## Lef1, Lymphoid enhancer-binding factor 1 in Mus musculus

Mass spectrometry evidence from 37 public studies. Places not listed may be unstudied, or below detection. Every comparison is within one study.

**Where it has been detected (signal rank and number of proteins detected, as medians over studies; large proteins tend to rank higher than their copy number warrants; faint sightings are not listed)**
- 3T3-L1 adipocytes: rank 930 of 3000 (1 study)
- anterior presomitic mesoderm: rank 1600 of 7500 (1 study)
- posterior presomitic mesoderm: rank 1900 of 7400 (1 study)
- CD4+ T cells: rank 2000 of 7100 (7 studies, 1100 to 4000)
- thymus: rank 2200 of 7800 (3 studies, 2000 to 3200)
- pre-B cells: rank 1400 of 3100 (1 study)
- somites: rank 2200 of 7500 (1 study)
- naive CD8+ T cells: rank 1800 of 4700 (2 studies, 1200 to 2400)
- spleen T cells: rank 1500 of 3300 (1 study)
- naive CD4+ T cells: rank 2300 of 3800 (2 studies, 1700 to 2900)
- bone marrow pro/pre-B cells: rank 2400 of 4200 (1 study)
- lymph node T cells: rank 3200 of 7000 (1 study)
- T cells: rank 3600 of 6800 (2 studies, 3000 to 4200)
- embryo: rank 3300 of 5700 (1 study)
- Th2 cells: rank 3900 of 7200 (1 study)
- CD8+ T cells: rank 4000 of 7100 (5 studies, 440 to 5000)
- cytotoxic T cells: rank 4700 of 6800 (3 studies, 4000 to 4700)

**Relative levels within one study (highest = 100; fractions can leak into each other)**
- fractions of neural stem cells: nucleus 100, whole 30, cytosol 18

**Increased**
- Myc knockout vs control — splenic follicular B cells from mice, sorted and activated in culture with anti-IgM and IL-4 for 24 h — 50-fold (n=3)
- Usp30 knockout vs wild type, both restimulated with anti-CD3 for 4.5 h plus cycloheximide — in vitro activated cytotoxic T lymphocytes from mouse, maintained in IL-2 — 1.5-fold (n=4)
- epiblast-like cells (48 h differentiation) vs naive embryonic stem cells, both wild type — epiblast-like cells differentiated for 48 h from mouse J1 embryonic stem cells vs naive mouse J1 embryonic stem cells cultured in 2i/LIF — 6.3-fold (n=3)
- 48 h vs 0 h — mouse embryonic stem cell-derived gastruloids — 2-fold (n=3)
- 72 h vs 0 h — mouse embryonic stem cell-derived gastruloids — 1.9-fold (n=3)
- 96 h vs 0 h — mouse embryonic stem cell-derived gastruloids — 2.2-fold (n=3)
- 120 h vs 0 h — mouse embryonic stem cell-derived gastruloids — 2-fold (n=3)
- postnatal day 15 vs day 10 — oocytes isolated from mouse ovaries — 2.8-fold (n=6)

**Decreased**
- CD3/CD28 activation for 24 h vs non-stimulated, empty vector — primary CD4+ T cells from mice transduced with an empty vector — 2.2-fold (n=4)
- CD3/CD28 activation for 48 h vs non-stimulated, empty vector — primary CD4+ T cells from mice transduced with an empty vector — 2.5-fold (n=4)
- CD3/CD28 stimulation for 48 h vs not stimulated, Foxk1 knockout — CD8+ T cells from wild-type mice — 3.9-fold (n=4)
- 24 h activation with anti-CD3/CD28 vs resting, young mice — naive CD4+ T cells purified from spleens of mice — 2.9-fold (n=3)
- round spermatids vs late diplotene spermatocytes — sorted male germ cells from mouse testis — 2.8-fold (n=3)

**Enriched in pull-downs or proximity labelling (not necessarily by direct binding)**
- anti-beta-catenin pull-down vs IgG control pull-down, in wild-type cells — BCR-ABL1 transformed mouse pre-B leukemia cells expressing Ikzf1 and Ikzf3 (non-targeting control CRISPR), anti-beta-catenin pull-downs vs BCR-ABL1 transformed mouse pre-B leukemia cells expressing Ikzf1 and Ikzf3 (non-targeting control CRISPR), anti-IgG control pull-downs — quantified only in WT beta-catenin IP (n=3)
- anti-beta-catenin pull-down vs IgG control pull-down, in Ikzf1/Ikzf3 knockout cells — BCR-ABL1 transformed mouse pre-B leukemia cells with Ikzf1 and Ikzf3 dual CRISPR knockout, anti-beta-catenin pull-downs vs BCR-ABL1 transformed mouse pre-B leukemia cells with Ikzf1 and Ikzf3 dual CRISPR knockout, anti-IgG control pull-downs — quantified only in KO beta-catenin IP (n=3)
- anti-beta-catenin pull-down vs control IgG — immunoprecipitates from BCR-ABL1-transformed mouse pre-B leukemia cells with inducible beta-catenin stabilization — quantified only in beta-catenin IP (n=3)

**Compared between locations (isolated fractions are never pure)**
- nucleus vs whole cell input — mouse neural stem cells — 3.2-fold higher (n=4)
- nucleus vs cytosol — mouse neural stem cells — 5.6-fold higher (n=4)
- somites vs anterior PSM at timepoint 1 — Mus musculus — 2-fold lower (n=4)
- somites vs anterior PSM at timepoint 2 — Mus musculus — 2-fold lower (n=4)
- thymus vs spleen — Mus musculus — 11-fold higher (n=3)